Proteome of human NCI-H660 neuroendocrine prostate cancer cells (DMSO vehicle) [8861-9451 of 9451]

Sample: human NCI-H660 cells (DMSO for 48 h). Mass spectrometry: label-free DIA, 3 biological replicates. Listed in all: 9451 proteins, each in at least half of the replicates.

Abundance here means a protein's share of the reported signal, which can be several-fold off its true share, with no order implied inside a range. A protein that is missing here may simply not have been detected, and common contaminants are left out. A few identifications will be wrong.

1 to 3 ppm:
gene_name,name
ABCA1,Phospholipid-transporting ATPase ABCA1
ABCB9,ABC-type oligopeptide transporter ABCB9
ABHD2,Monoacylglycerol lipase ABHD2
ABHD3,Phospholipase ABHD3
ABITRAM,Protein Abitram
ABTB2,Ankyrin repeat and BTB/POZ domain-containing protein 2
ACD,Adrenocortical dysplasia protein homolog
ACKR3,Atypical chemokine receptor 3
ADAP2,Arf-GAP with dual PH domain-containing protein 2
ADAT1,tRNA-specific adenosine deaminase 1
ADGRA3,Adhesion G protein-coupled receptor A3
ADGRB3,Adhesion G protein-coupled receptor B3
ADGRL3,Adhesion G protein-coupled receptor L3
ADH1C,Alcohol dehydrogenase 1C
ADPRM,Manganese-dependent ADP-ribose/CDP-alcohol diphosphatase
AEBP1,Adipocyte enhancer-binding protein 1
AGTRAP,Type-1 angiotensin II receptor-associated protein
AJM1,Apical junction component 1 homolog
ALKBH1,Nucleic acid dioxygenase ALKBH1
ALKBH6,Probable RNA/DNA demethylase ALKBH6
AMD1,S-adenosylmethionine decarboxylase proenzyme
AMER1,APC membrane recruitment protein 1
AMN1,Protein AMN1 homolog
AMOTL2,Angiomotin-like protein 2
ANGPTL3,Angiopoietin-related protein 3
ANGPTL4,Angiopoietin-related protein 4
ANKRD36C,Ankyrin repeat domain-containing protein 36C
ANKRD9,Ankyrin repeat domain-containing protein 9
ANKS3,Ankyrin repeat and SAM domain-containing protein 3
APLF,Aprataxin and PNK-like factor
ARHGEF39,Rho guanine nucleotide exchange factor 39
ARID3B,AT-rich interactive domain-containing protein 3B
ARL16,ADP-ribosylation factor-like protein 16
ARMCX4,Armadillo repeat-containing X-linked protein 4
ARRDC3,Arrestin domain-containing protein 3
ARSJ,Arylsulfatase J
ARV1,Protein ARV1
ASB2,Ankyrin repeat and SOCS box protein 2
ASB7,Ankyrin repeat and SOCS box protein 7
ASPN,Asporin
ATP2C2,Calcium-transporting ATPase type 2C member 2
ATP7B,Copper-transporting ATPase 2
ATP8B2,Phospholipid-transporting ATPase ID
ATXN7L3,Ataxin-7-like protein 3
BACE1,Beta-secretase 1
BAHCC1,BAH and coiled-coil domain-containing protein 1
BCAR3,Breast cancer anti-estrogen resistance protein 3
BOD1,Biorientation of chromosomes in cell division protein 1
BTBD1,BTB/POZ domain-containing protein 1
C14orf119,Uncharacterized protein C14orf119
C17orf58,UPF0450 protein C17orf58
C1orf216,UPF0500 protein C1orf216
C2orf42,Uncharacterized protein C2orf42
C8orf76,Uncharacterized protein C8orf76
C8orf88,Uncharacterized protein C8orf88
C9orf40,Uncharacterized protein C9orf40
CACNB3,Voltage-dependent L-type calcium channel subunit beta-3
CAMKK1,Calcium/calmodulin-dependent protein kinase kinase 1
CCDC149,Coiled-coil domain-containing protein 149
CCDC177,Coiled-coil domain-containing protein 177
CCDC28A,Coiled-coil domain-containing protein 28A
CCDC61,Centrosomal protein CCDC61
CCDC77,Coiled-coil domain-containing protein 77
CCN3,CCN family member 3
CCND3,G1/S-specific cyclin-D3
CCNO,Cyclin-O
CCNQ,Cyclin-Q
CCNYL1,Cyclin-Y-like protein 1
CDH3,Cadherin-3
CDON,Cell adhesion molecule-related/down-regulated by oncogenes
CENPA,Histone H3-like centromeric protein A
CEP164,Centrosomal protein of 164 kDa
CEP295,Centrosomal protein of 295 kDa
CFI,Complement factor I
CGRRF1,Cell growth regulator with RING finger domain protein 1
CHRD,Chordin
CHST12,Carbohydrate sulfotransferase 12
CHSY3,Chondroitin sulfate synthase 3
CHURC1,Protein Churchill
CLCNKB,Chloride channel protein ClC-Kb
CLDN11,Claudin-11
CMC1,COX assembly mitochondrial protein homolog
CNTNAP4,Contactin-associated protein-like 4
COP1,E3 ubiquitin-protein ligase COP1
COX10,"Protoheme IX farnesyltransferase, mitochondrial"
CRPPA,D-ribitol-5-phosphate cytidylyltransferase
CRYBA2,Beta-crystallin A2
CSNK1G3,Casein kinase I isoform gamma-3
CXXC4,CXXC-type zinc finger protein 4
CYB5D2,Neuferricin
CYB5RL,NADH-cytochrome b5 reductase-like
CYP7B1,Cytochrome P450 7B1
DAGLA,Diacylglycerol lipase-alpha
DENND10,DENN domain-containing protein 10
DESI2,Deubiquitinase DESI2
DIPK1A,Divergent protein kinase domain 1A
DIRAS1,GTP-binding protein Di-Ras1
DISP1,Protein dispatched homolog 1
DUS4L,tRNA-dihydrouridine(20a/20b) synthase [NAD(P)+]-like
DUSP1,Dual specificity protein phosphatase 1
DUSP19,Dual specificity protein phosphatase 19
E2F3,Transcription factor E2F3
E2F5,Transcription factor E2F5
E4F1,Transcription factor E4F1
EAF1,ELL-associated factor 1
EEF2KMT,Protein-lysine N-methyltransferase EEF2KMT
EFEMP2,EGF-containing fibulin-like extracellular matrix protein 2
EFHC1,EF-hand domain-containing protein 1
EFNA1,Ephrin-A1
ELF4,ETS-related transcription factor Elf-4
EMILIN3,EMILIN-3
ENDOV,Endonuclease V
EPHX4,Epoxide hydrolase 4
ESYT3,Extended synaptotagmin-3
EXD3,Exonuclease mut-7 homolog
FAM107B,Protein FAM107B
FAM151B,Protein FAM151B
FAM169A,Soluble lamin-associated protein of 75 kDa
FAM3B,Protein FAM3B
FAM53B,Protein FAM53B
FAM53C,Protein FAM53C
FANCC,Fanconi anemia group C protein
FANCM,Fanconi anemia group M protein
FASTK,Fas-activated serine/threonine kinase
FBN3,Fibrillin-3
FBXO2,F-box only protein 2
FBXO43,F-box only protein 43
FEZ2,Fasciculation and elongation protein zeta-2
FGFRL1,Fibroblast growth factor receptor-like 1
FHL2,Four and a half LIM domains protein 2
FKBP14,Peptidyl-prolyl cis-trans isomerase FKBP14
FLRT2,Leucine-rich repeat transmembrane protein FLRT2
FMNL1,Formin-like protein 1
FMNL3,Formin-like protein 3
FOXC1,Forkhead box protein C1
FOXF1,Forkhead box protein F1
FOXN3,Forkhead box protein N3
FRRS1,Ferric-chelate reductase 1
FSTL3,Follistatin-related protein 3
G2E3,G2/M phase-specific E3 ubiquitin-protein ligase
GAB1,GRB2-associated-binding protein 1
GALNT12,Polypeptide N-acetylgalactosaminyltransferase 12
GATA2,Endothelial transcription factor GATA-2
GBA3,Cytosolic beta-glucosidase
GBP1,Guanylate-binding protein 1
GFPT2,Glutamine--fructose-6-phosphate aminotransferase [isomerizing] 2
GJC1,Gap junction gamma-1 protein
GPAT3,Glycerol-3-phosphate acyltransferase 3
GTDC1,tRNA-queuosine alpha-mannosyltransferase
GTF3A,Transcription factor IIIA
GUCD1,Protein GUCD1
H3C1/H3-3A/H3C15,Histone H3.1
HARBI1,Putative nuclease HARBI1
HBP1,HMG box-containing protein 1
HCN3,Potassium/sodium hyperpolarization-activated cyclic nucleotide-gated channel 3
HECTD2,Probable E3 ubiquitin-protein ligase HECTD2
HGSNAT,Heparan-alpha-glucosaminide N-acetyltransferase
HIVEP1,Zinc finger protein 40
HOXA13,Homeobox protein Hox-A13
HOXB9,Homeobox protein Hox-B9
HPS4,BLOC-3 complex member HPS4
ID1,DNA-binding protein inhibitor ID-1
IFIT1,Antiviral innate immune response effector IFIT1
IFITM3,Interferon-induced transmembrane protein 3
IGFBP6,Insulin-like growth factor-binding protein 6
IKZF2,Zinc finger protein Helios
IKZF5,Zinc finger protein Pegasus
INO80D,INO80 complex subunit D
IPP,Actin-binding protein IPP
IRAK2,Interleukin-1 receptor-associated kinase-like 2
IRF5,Interferon regulatory factor 5
IRF7,Interferon regulatory factor 7
IRS1,Insulin receptor substrate 1
ITGB6,Integrin beta-6
ITPKA,Inositol-trisphosphate 3-kinase A
ITPRIPL2,"Inositol 1,4,5-trisphosphate receptor-interacting protein-like 2"
JMJD7,Bifunctional peptidase and (3S)-lysyl hydroxylase JMJD7
JOSD1,Josephin-1
KATNBL1,KATNB1-like protein 1
KBTBD6,Kelch repeat and BTB domain-containing protein 6
KBTBD8,Kelch repeat and BTB domain-containing protein 8
KCND3,A-type voltage-gated potassium channel KCND3
KCNJ11,ATP-sensitive inward rectifier potassium channel 11
KCNQ5,Potassium voltage-gated channel subfamily KQT member 5
KCTD10,BTB/POZ domain-containing adapter for CUL3-mediated RhoA degradation protein 3
KCTD2,BTB/POZ domain-containing protein KCTD2
KDM4D,Lysine-specific demethylase 4D
KIAA0513,Uncharacterized protein KIAA0513
KIAA1958,Uncharacterized protein KIAA1958
KIF24,Kinesin-like protein KIF24
KIF3C,Kinesin-like protein KIF3C
KIZ,Centrosomal protein kizuna
KLHL13,Kelch-like protein 13
KLHL28,Kelch-like protein 28
KLHL5,Kelch-like protein 5
KMT2E,Inactive histone-lysine N-methyltransferase 2E
KMT5A,N-lysine methyltransferase KMT5A
LACC1,Purine nucleoside phosphorylase LACC1
LARGE2,Xylosyl- and glucuronyltransferase LARGE2
LEPROT,Leptin receptor gene-related protein
LINS1,Protein Lines homolog 1
LIPE,Hormone-sensitive lipase
LNX1,E3 ubiquitin-protein ligase LNX
LOC122539214,Uncharacterized protein
LRIG3,Leucine-rich repeats and immunoglobulin-like domains protein 3
LRP11,Low-density lipoprotein receptor-related protein 11
LRRN1,Leucine-rich repeat neuronal protein 1
LSM7,U6 snRNA-associated Sm-like protein LSm7
LTBP3,Latent-transforming growth factor beta-binding protein 3
LTBR,Tumor necrosis factor receptor superfamily member 3
LZTS3,Leucine zipper putative tumor suppressor 3
MAGEA12,Melanoma-associated antigen 12
MAP3K3,Mitogen-activated protein kinase kinase kinase 3
MAP3K9,Mitogen-activated protein kinase kinase kinase 9
MAP7D3,MAP7 domain-containing protein 3
MAP9,Microtubule-associated protein 9
MAPDA,N6-Methyl-AMP deaminase
MAPK6,Mitogen-activated protein kinase 6
MASP2,Mannan-binding lectin serine protease 2
MBNL3,Muscleblind-like protein 3
MCPH1,Microcephalin
MED12L,Mediator of RNA polymerase II transcription subunit 12-like protein
MED21,Mediator of RNA polymerase II transcription subunit 21
MED7,Mediator of RNA polymerase II transcription subunit 7
METAP1D,"Methionine aminopeptidase 1D, mitochondrial"
METTL22,Methyltransferase-like protein 22
MIER3,Mesoderm induction early response protein 3
MINDY4,Probable ubiquitin carboxyl-terminal hydrolase MINDY-4
MKNK2,MAP kinase-interacting serine/threonine-protein kinase 2
MLH3,DNA mismatch repair protein Mlh3
MMP16,Matrix metalloproteinase-16
MNT,Max-binding protein MNT
MPHOSPH6,M-phase phosphoprotein 6
MPLKIP,M-phase-specific PLK1-interacting protein
MPZL2,Myelin protein zero-like protein 2
MTCP1,Protein p13 MTCP-1
MTHFD2L,"Bifunctional methylenetetrahydrofolate dehydrogenase/cyclohydrolase 2, mitochondrial"
MVB12B,Multivesicular body subunit 12B
MXD3,Max dimerization protein 3
MYBL1,Myb-related protein A
MYC,Myc proto-oncogene protein
MYLIP,E3 ubiquitin-protein ligase MYLIP
MYO7A,Unconventional myosin-VIIa
MYRIP,Rab effector MyRIP
MZF1,Myeloid zinc finger 1
NAA38,"N-alpha-acetyltransferase 38, NatC auxiliary subunit"
NAB1,NGFI-A-binding protein 1
NAGPA,N-acetylglucosamine-1-phosphodiester alpha-N-acetylglucosaminidase
NAGS,"N-acetylglutamate synthase, mitochondrial"
NAT9,Alpha/beta-tubulin-N-acetyltransferase 9
NCKAP5L,Nck-associated protein 5-like
NDN,Necdin
NEGR1,Neuronal growth regulator 1
NFAT5,Nuclear factor of activated T-cells 5
NFIL3,Nuclear factor interleukin-3-regulated protein
NGB,Neuroglobin
NHSL1,NHS-like protein 1
NKIRAS1,NF-kappa-B inhibitor-interacting Ras-like protein 1
NLGN1,Neuroligin-1
NLRP1,"NACHT, LRR and PYD domains-containing protein 1"
NME4,"Nucleoside diphosphate kinase, mitochondrial"
NME5,Nucleoside diphosphate kinase homolog 5
NMES1,Normal mucosa of esophagus-specific gene 1 protein
NMNAT2,Nicotinamide/nicotinic acid mononucleotide adenylyltransferase 2
NOL4,Nucleolar protein 4
NOXA1,NADPH oxidase activator 1
NPHP1,Nephrocystin-1
NPW,Neuropeptide W
NR4A1,Nuclear receptor subfamily 4immunitygroup A member 1
NT5M,"5'(3')-deoxyribonucleotidase, mitochondrial"
NTN3,Netrin-3
NTNG1,Netrin-G1
NUDT22,Uridine diphosphate glucose pyrophosphatase NUDT22
NXPE3,NXPE family member 3
OAS1,2'-5'-oligoadenylate synthase 1
OIT3,Oncoprotein-induced transcript 3 protein
OLFML3,Olfactomedin-like protein 3
OSGIN2,Oxidative stress-induced growth inhibitor 2
OTUD3,OTU domain-containing protein 3
P2RY1,P2Y purinoceptor 1
P4HA3,Prolyl 4-hydroxylase subunit alpha-3
PACSIN1,Protein kinase C and casein kinase substrate in neurons protein 1
PALD1,Paladin
PCDHB8,Protocadherin beta-8
PCDHGB1,Protocadherin gamma-B1
PCGF3,Polycomb group RING finger protein 3
PCLO,Protein piccolo
PCNX1,Pecanex-like protein 1
PDE3B,"cGMP-inhibited 3',5'-cyclic phosphodiesterase 3B"
PDE8A,"High affinity cAMP-specific and IBMX-insensitive 3',5'-cyclic phosphodiesterase 8A"
PDGFB,Platelet-derived growth factor subunit B
PDIK1L,Serine/threonine-protein kinase PDIK1L
PDLIM2,PDZ and LIM domain protein 2
PER1,Period circadian protein homolog 1
PHACTR2,Phosphatase and actin regulator 2
PHF13,PHD finger protein 13
PHF20,PHD finger protein 20
PHLDA3,Pleckstrin homology-like domain family A member 3
PIGP,Phosphatidylinositol N-acetylglucosaminyltransferase subunit P
PIGV,"GPI alpha-1,6-mannosyltransferase 2"
PIK3AP1,Phosphoinositide 3-kinase adapter protein 1
PIK3CD,"Phosphatidylinositol 4,5-bisphosphate 3-kinase catalytic subunit delta isoform"
PIP5KL1,Phosphatidylinositol 4-phosphate 5-kinase-like protein 1
PITPNM3,Membrane-associated phosphatidylinositol transfer protein 3
PJA1,E3 ubiquitin-protein ligase Praja-1
PKIB,cAMP-dependent protein kinase inhibitor beta
PLA2G12A,Group XIIA secretory phospholipase A2
PLAAT3,Phospholipase A and acyltransferase 3
PLCD1,"1-phosphatidylinositol 4,5-bisphosphate phosphodiesterase delta-1"
PLCD3,"1-phosphatidylinositol 4,5-bisphosphate phosphodiesterase delta-3"
PLCL1,Inactive phospholipase C-like protein 1
PLK2,Serine/threonine-protein kinase PLK2
PLPP1,Phospholipid phosphatase 1
PLXNC1,Plexin-C1
PODXL2,Podocalyxin-like protein 2
POLD4,DNA polymerase delta subunit 4
POLH,DNA polymerase eta
POLK,DNA polymerase kappa
POLQ,DNA polymerase theta
POLR3H,DNA-directed RNA polymerase III subunit RPC8
PPDPF,Pancreatic progenitor cell differentiation and proliferation factor
PPP1R11,E3 ubiquitin-protein ligase PPP1R11
PPP1R9A,Neurabin-1
PRDM11,PR domain-containing protein 11
PRELID3B,PRELI domain containing protein 3B
PRMT8,Protein arginine N-methyltransferase 8
PSD3,PH and SEC7 domain-containing protein 3
PSD4,PH and SEC7 domain-containing protein 4
PTPN13,Tyrosine-protein phosphatase non-receptor type 13
RAB11FIP4,Rab11 family-interacting protein 4
RAD51D,DNA repair protein RAD51 homolog 4
RALGDS,Ral guanine nucleotide dissociation stimulator
RASGRF1,Ras-specific guanine nucleotide-releasing factor 1
RASSF1,Ras association domain-containing protein 1
RASSF2,Ras association domain-containing protein 2
RBMS1,"RNA-binding motif, single-stranded-interacting protein 1"
RCOR2,REST corepressor 2
REEP1,Receptor expression-enhancing protein 1
RELL1,RELT-like protein 1
RELT,Tumor necrosis factor receptor superfamily member 19L
REV1,DNA repair protein REV1
RFFL,E3 ubiquitin-protein ligase rififylin
RGS2,Regulator of G-protein signaling 2
RHBDF2,Inactive rhomboid protein 2
RNF183,E3 ubiquitin-protein ligase RNF183
RNF216,E3 ubiquitin-protein ligase RNF216
RNF8,E3 ubiquitin-protein ligase RNF8
RPUSD1,RNA pseudouridylate synthase domain-containing protein 1
RUSC2,AP-4 complex accessory subunit RUSC2
SAMTOR,S-adenosylmethionine sensor upstream of mTORC1
SANBR,SANT and BTB domain regulator of class switch recombination
SARAF,Store-operated calcium entry-associated regulatory factor
SCAND1,SCAN domain-containing protein 1
SEC14L4,SEC14-like protein 4
SEMA3A,Semaphorin-3A
SEPTIN4,Septin-4
SETD5,Histone-lysine N-methyltransferase SETD5
SGCB,Beta-sarcoglycan
SGK1,Serine/threonine-protein kinase Sgk1
SHQ1,Protein SHQ1 homolog
SIAH2,E3 ubiquitin-protein ligase SIAH2
SKAP1,Src kinase-associated phosphoprotein 1
SLC1A1,Excitatory amino acid transporter 3
SLC25A33,Solute carrier family 25 member 33
SLC25A43,Solute carrier family 25 member 43
SLC29A2,Equilibrative nucleoside transporter 2
SLC2A4RG,SLC2A4 regulator
SLC31A1,High affinity copper uptake protein 1
SLC34A2,Sodium-dependent phosphate transport protein 2B
SLC35A2,UDP-galactose translocator
SLC35D1,Nucleotide sugar transporter SLC35D1
SLC35G2,Solute carrier family 35 member G2
SLC66A2,Solute carrier family 66 member 2
SLC8A1,Sodium/calcium exchanger 1
SLC9A2,Sodium/hydrogen exchanger 2
SLC9A3,Sodium/hydrogen exchanger 3
SLCO1A2,Solute carrier organic anion transporter family member 1A2
SLITRK5,SLIT and NTRK-like protein 5
SNAPC3,snRNA-activating protein complex subunit 3
SNAPC5,snRNA-activating protein complex subunit 5
SNCA,Alpha-synuclein
SNCB,Beta-synuclein
SNRNP25,U11/U12 small nuclear ribonucleoprotein 25 kDa protein
SNX10,Sorting nexin-10
SNX25,Sorting nexin-25
SOBP,Sine oculis-binding protein homolog
SOWAHB,Ankyrin repeat domain-containing protein SOWAHB
SOX13,Transcription factor SOX-13
SPATA2,Spermatogenesis-associated protein 2
SPIRE2,Protein spire homolog 2
SPOCK3,Testican-3
SPRTN,DNA-dependent metalloprotease SPRTN
SREBF1,Sterol regulatory element-binding protein 1
SREK1IP1,Protein SREK1IP1
SRFBP1,Serum response factor-binding protein 1
SSBP2,Single-stranded DNA-binding protein 2
ST3GAL6,"Type 2 lactosamine alpha-2,3-sialyltransferase"
STAG3,Cohesin subunit SA-3
STAT5A,Signal transducer and activator of transcription 5A
STK36,Serine/threonine-protein kinase 36
STMN3,Stathmin-3
SYCP2,Synaptonemal complex protein 2
TAB3,TGF-beta-activated kinase 1 and MAP3K7-binding protein 3
TAF11,Transcription initiation factor TFIID subunit 11
TATDN2,3'-5' RNA nuclease TATDN2
TBC1D19,TBC1 domain family member 19
TEAD4,Transcriptional enhancer factor TEF-3
TEP1,Telomerase protein component 1
TET1,Methylcytosine dioxygenase TET1
TFEB,Transcription factor EB
TGDS,"dTDP-D-glucose 4,6-dehydratase"
TGFA,Protransforming growth factor alpha
THRA,Thyroid hormone receptor alpha
TIE1,Tyrosine-protein kinase receptor Tie-1
TIGD3,Tigger transposable element-derived protein 3
TIPIN,TIMELESS-interacting protein
TLR3,Toll-like receptor 3
TM2D3,TM2 domain-containing protein 3
TMBIM6,Bax inhibitor 1
TMEM104,Transmembrane protein 104
TMEM143,Transmembrane protein 143
TMEM163,Transmembrane protein 163
TMEM187,Transmembrane protein 187
TMEM231,Transmembrane protein 231
TMEM250,Transmembrane protein 250
TMEM39B,Transmembrane protein 39B
TMEM9B,Transmembrane protein 9B
TNFAIP1,BTB/POZ domain-containing adapter for CUL3-mediated RhoA degradation protein 2
TNFAIP3,Tumor necrosis factor alpha-induced protein 3
TNFAIP8L1,Tumor necrosis factor alpha-induced protein 8-like protein 1
TOGARAM1,TOG array regulator of axonemal microtubules protein 1
TOP1MT,"DNA topoisomerase I, mitochondrial"
TPST2,Protein-tyrosine sulfotransferase 2
TRAIP,E3 ubiquitin-protein ligase TRAIP
TRIM23,E3 ubiquitin-protein ligase TRIM23
TRIM35,E3 ubiquitin-protein ligase TRIM35
TRIM68,E3 ubiquitin-protein ligase TRIM68
TSC22D3,TSC22 domain family protein 3
TTC14,Tetratricopeptide repeat protein 14
TUBB4A,Tubulin beta-4A chain
UBE2Q2,Ubiquitin-conjugating enzyme E2 Q2
UBXN2A,UBX domain-containing protein 2A
UBXN8,UBX domain-containing protein 8
UHMK1,Serine/threonine-protein kinase Kist
UMAD1,UBAP1-MVB12-associated (UMA)-domain containing protein 1
UNC13C,Protein unc-13 homolog C
UNC5C,Netrin receptor UNC5C
USB1,U6 snRNA phosphodiesterase 1
USP35,Ubiquitin carboxyl-terminal hydrolase 35
VWDE,von Willebrand factor D and EGF domain-containing protein
WBP1L,WW domain binding protein 1-like
WDPCP,WD repeat-containing and planar cell polarity effector protein fritz homolog
WDR53,WD repeat-containing protein 53
WHAMM,"WASP homolog-associated protein with actin, membranes and microtubules"
WNT7A,Protein Wnt-7a
YAF2,YY1-associated factor 2
ZBED6,Zinc finger BED domain-containing protein 6
ZBTB37,Zinc finger and BTB domain-containing protein 37
ZBTB42,Zinc finger and BTB domain-containing protein 42
ZBTB47,Zinc finger and BTB domain-containing protein 47
ZBTB49,Zinc finger and BTB domain-containing protein 49
ZBTB9,Zinc finger and BTB domain-containing protein 9
ZCCHC14,Zinc finger CCHC domain-containing protein 14
ZDHHC23,Palmitoyltransferase
ZDHHC9,Palmitoyltransferase ZDHHC9
ZFAT,Zinc finger protein ZFAT
ZFP90,Zinc finger protein 90 homolog
ZMAT5,Zinc finger matrin-type protein 5
ZMYND10,Zinc finger MYND domain-containing protein 10
ZNF121,Zinc finger protein 121
ZNF133,Zinc finger protein 133
ZNF160,Zinc finger protein 160
ZNF175,Zinc finger protein 175
ZNF197,Zinc finger protein 197
ZNF202,Zinc finger protein 202
ZNF219,Zinc finger protein 219
ZNF236,Zinc finger protein 236
ZNF28,Zinc finger protein 28
ZNF32,Zinc finger protein 32
ZNF354A,Zinc finger protein 354A
ZNF358,Zinc finger protein 358
ZNF395,Zinc finger protein 395
ZNF408,Zinc finger protein 408
ZNF431,Zinc finger protein 431
ZNF440,Zinc finger protein 440
ZNF501,Zinc finger protein 501
ZNF518B,Zinc finger protein 518B
ZNF524,Zinc finger protein 524
ZNF525,Zinc finger protein 525
ZNF569,Zinc finger protein 569
ZNF589,Zinc finger protein 589
ZNF600,Zinc finger protein 600
ZNF608,Zinc finger protein 608
ZNF611,Zinc finger protein 611
ZNF649,Zinc finger protein 649
ZNF684,Zinc finger protein 684
ZNF707,Zinc finger protein 707
ZNF726,Zinc finger protein 726
ZNF746,Zinc finger protein 746
ZNF765,Zinc finger protein 765
ZNF776,Zinc finger protein 776
ZNF785,Zinc finger protein 785
ZNF823,Zinc finger protein 823
ZNF836,Zinc finger protein 836
ZNF839,Zinc finger protein 839
ZNF850,Zinc finger protein 850
ZNG1F,Zinc-regulated GTPase metalloprotein activator 1F
ZSWIM6,Zinc finger SWIM domain-containing protein 6

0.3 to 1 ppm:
gene_name,description
ABCA5,Cholesterol transporter ABCA5
BAALC,Brain and acute leukemia cytoplasmic protein
BBIP1,BBSome-interacting protein 1
BTN3A2,Butyrophilin subfamily 3 member A2
BTRC,F-box/WD repeat-containing protein 1A
CARD8,Caspase recruitment domain-containing protein 8
CCDC92,Coiled-coil domain-containing protein 92
CITED2,Cbp/p300-interacting transactivator 2
CLDN23,Claudin-23
CLEC3B,Tetranectin
CPAP,Centrosomal P4.1-associated protein
CPNE7,Copine-7
CXCL17,C-X-C motif chemokine 17
CYSTM1,Cysteine-rich and transmembrane domain-containing protein 1
DNAJC22,DnaJ homolog subfamily C member 22
DUSP22,Dual specificity protein phosphatase 22
E2F7,Transcription factor E2F7
FAM171B,Protein FAM171B
FBXL2,F-box/LRR-repeat protein 2
FDX2,"Ferredoxin-2, mitochondrial"
FMO5,Flavin-containing monooxygenase 5
FUOM,Fucose mutarotase
FZD3,Frizzled-3
GATA3,Trans-acting T-cell-specific transcription factor GATA-3
GEM,GTP-binding protein GEM
GTF2IRD2B/GTF2IRD2,General transcription factor II-I repeat domain-containing protein 2B
HINFP,Histone H4 transcription factor
HIPK2,Homeodomain-interacting protein kinase 2
HYKK,Hydroxylysine kinase
IER5,Immediate early response gene 5 protein
IFT43,Intraflagellar transport protein 43 homolog
JAK2,Tyrosine-protein kinase JAK2
KIAA1328,Protein hinderin
KRBOX5,KRAB domain-containing protein 5
MFSD14A,Hippocampus abundant transcript 1 protein
MFSD14B,Hippocampus abundant transcript-like protein 1
MST1,Hepatocyte growth factor-like protein
MTMR8,"Phosphatidylinositol-3,5-bisphosphate 3-phosphatase MTMR8"
MYNN,Myoneurin
NDST3,Bifunctional heparan sulfate N-deacetylase/N-sulfotransferase 3
NF1,Neurofibromin
NOMO1,BOS complex subunit NOMO1
ODC1,Ornithine decarboxylase
ODF2L,Protein BCAP
OTUB2,Ubiquitin thioesterase OTUB2
OTX1,Homeobox protein OTX1
OXLD1,Oxidoreductase-like domain-containing protein 1
PDE4B,"3',5'-cyclic-AMP phosphodiesterase 4B"
PRIMPOL,DNA-directed primase/polymerase protein
RESF1,Retroelement silencing factor 1
RIMKLB,Beta-citrylglutamate synthase B
RNASE4,Ribonuclease 4
ROBO2,Roundabout homolog 2
SAMD4A,Protein Smaug homolog 1
SFI1,Protein SFI1 homolog
SLF1,SMC5-SMC6 complex localization factor protein 1
SRSF8,Serine/arginine-rich splicing factor 8
TAF1B,TATA box-binding protein-associated factor RNA polymerase I subunit B
TESK1,Dual specificity testis-specific protein kinase 1
TET2,Methylcytosine dioxygenase TET2
TLCD2,TLC domain-containing protein 2
TMEM64,Transmembrane protein 64
USP45,Ubiquitin carboxyl-terminal hydrolase 45
ZBTB16,Zinc finger and BTB domain-containing protein 16
ZBTB18,Zinc finger and BTB domain-containing protein 18
ZBTB34,Zinc finger and BTB domain-containing protein 34
ZBTB44,Zinc finger and BTB domain-containing protein 44
ZCCHC7,Zinc finger CCHC domain-containing protein 7
ZDHHC16,Palmitoyltransferase ZDHHC16
ZNF124,Zinc finger protein 124
ZNF205,Transcriptional repressor RHIT
ZNF276,Zinc finger protein 276
ZNF322,Zinc finger protein 322
ZNF367,Zinc finger protein 367
ZNF468,Zinc finger protein 468
ZNF513,Zinc finger protein 513
ZNF554,Zinc finger protein 554
ZNF777,Zinc finger protein 777
ZNF790,Zinc finger protein 790
ZSCAN2,Zinc finger and SCAN domain-containing protein 2
ZSCAN30,Zinc finger and SCAN domain-containing protein 30
ZSWIM5,Zinc finger SWIM domain-containing protein 5

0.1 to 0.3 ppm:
gene,protein
SERF2,Small EDRK-rich factor 2